Mus musculus Mup17 (Major urinary protein 17)

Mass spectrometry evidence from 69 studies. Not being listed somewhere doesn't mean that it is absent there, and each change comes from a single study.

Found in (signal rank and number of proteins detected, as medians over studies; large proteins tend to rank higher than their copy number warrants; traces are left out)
* urine; no. 6 of 420 (7 studies, 1 to 95)
* saliva; no. 190 of 2700 (1 study)
* tear fluid; no. 270 of 1100 (2 studies, 53 to 480)
* hepatocytes; no. 700 of 5400 (2 studies, 110 to 1300)
* visceral adipose tissue; no. 1100 of 8700 (1 study)
* blood plasma; no. 340 of 830 (5 studies, 32 to 450)
* subcutaneous adipose tissue; no. 1200 of 8700 (1 study)
* liver; no. 1200 of 4800 (40 studies, middle half 520 to 1800)
* left atrium; no. 1800 of 5500 (1 study)
* right atrium; no. 2100 of 5500 (1 study)
* right ventricle; no. 2100 of 5100 (1 study)
* brain; no. 5800 of 11000 (1 study)
* testis; no. 5500 of 8400 (1 study)

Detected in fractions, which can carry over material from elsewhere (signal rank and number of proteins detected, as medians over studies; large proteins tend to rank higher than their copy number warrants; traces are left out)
* blood plasma, VLDL; no. 56 of 240 (1 study)
* liver, membranes; no. 240 of 3500 (1 study)
* hepatocytes, culture medium; no. 180 of 1400 (1 study)
* liver, cytoplasm; no. 500 of 6600 (1 study)
* liver, mitochondria; no. 440 of 2300 (2 studies, 260 to 620)

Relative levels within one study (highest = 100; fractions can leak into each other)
* liver 100, kidney 6, brain 3
* liver 100, brain 15, kidney 14

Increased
* ischemia-reperfusion injury vs sham, both on control diet, in kidney of male mice: 20× (n=3)
* ischemia-reperfusion injury vs sham, both on methionine-deprived diet, in kidney of male mice: 1.6× (n=3)
* NPLC0393 vs no NPLC0393, both with CCl4, in liver of male C57BL/6 mice: 2.1× (n=3)
* high-fat diet vs normal chow diet, in liver of adult male C57BL/6J mice: 9.5× (n=2)
* 4 weeks vs 1 week of age, in liver of C57BL/6J mice: quantified only in 4 weeks (n=10)
* p62 T352A knock-in vs p62 wild type, both with hepatocyte Atg7 knockout, in cytoplasmic fraction of livers from 3-month-old C57BL/6 mice: 74×
* treadmill exercise training vs sedentary, both on a high-fat diet, in liver of mice: 2.7× (n=8)

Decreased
* malaria-associated ARDS at 7 days post-infection vs uninfected control, in serum of adult male DBA/2 mice: 24× (n=4)
* malaria-associated ARDS at 9 days post-infection vs uninfected control, in serum of adult male DBA/2 mice: 69× (n=4)
* malaria-associated ARDS at 7 days post-infection vs uninfected control, in TCA/acetone-precipitated serum of adult male DBA/2 mice: 9.4× (n=4)
* malaria-associated ARDS at 9 days post-infection vs uninfected control, in TCA/acetone-precipitated serum of adult male DBA/2 mice: 32× (n=4)
* 4 weeks high-fat diet then 4 weeks chow vs 8 weeks regular chow, in epididymal visceral white adipose tissue of mice: 2.8× (n=5)
* 30% caloric restriction vs ad libitum feeding, both with vehicle, in kidney of adult male C57Bl6 mice: quantified only in ad libitum (n=5)
* methionine-deprived diet vs control diet, both after ischemia-reperfusion injury, in kidney of male mice: 10× (n=3)
* DEN-induced tumor vs saline-treated liver, in mitochondria isolated from liver of adult C3H/HeJ mice: 38× (n=8)
* DEN-induced tumor vs nontumor tissue of DEN-treated mice, in mitochondria isolated from liver of adult C3H/HeJ mice: 31× (n=9)
* hepatocyte-specific HyD-LIR-Venus expression (Alb-Cre) vs HyD-LIR flox/flox control without Cre, in livers of 5-week-old HyD-LIR flox/flox mice: 4.8×
* Apc/Smad4 intestinal cancer cachexia vs wild-type littermates, females, in liver of C57BL/6N-background mice: 1.9× (n=2)
* Apc/Smad4 intestinal cancer cachexia vs wild-type littermates, males, in liver of C57BL/6N-background mice: 4.9× (n=2)
* SEKI melanoma xenograft cachexia vs tumour-free controls, males, in liver of BALB/c nude mice: 8× (n=2)
* CDAHFD vs regular chow, in liver of mice: 1.8× (n=6)
* CCl4 vs olive oil control, in liver of male C57BL/6 mice: 10× (n=3)
* IMT vs vehicle, both on a chow diet, in liver tissue of adult male C57BL/6N mice on a chow diet: 2.2× (n=3)
* IMT vs vehicle, both on a chow diet, in ultrapure mitochondria isolated from liver of adult male C57BL/6N mice on a chow diet: 2.1× (n=3)
* advanced NASH (fibrotic) vs normal, in liver of mice: 3.7× (n=8)
* C26 tumour-bearing cachexia vs PBS control, both vehicle-treated, in liver of adult male CD2F1 mice: 7.2× (n=4)
* long-acting glucagon analogue vs vehicle, chow diet, in liver of mice: quantified only in chow vehicle (n=4)
* high-fat diet vs normal chow diet, in liver of mice: 17× (n=8)
* 4 weeks of hormone pellet vs before treatment, in urine of mice: 2.9× (n=8)
* 8 weeks of hormone pellet vs before treatment, in urine of mice: 3.8× (n=8)

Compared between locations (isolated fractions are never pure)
* lobule layer 8 vs lobule layer 1, in hepatocytes sorted by CD73 and E-cadherin from mouse liver: quantified only in Layer 1 (n=5)
* liver vs brain, in Mus musculus: 34× higher (n=2)
* liver vs brain, in Mus musculus: 6.7× higher (n=2)
* lung vs liver, ZT7, in Mus musculus nuclear extract: quantified only in Liver ZT7 (n=3)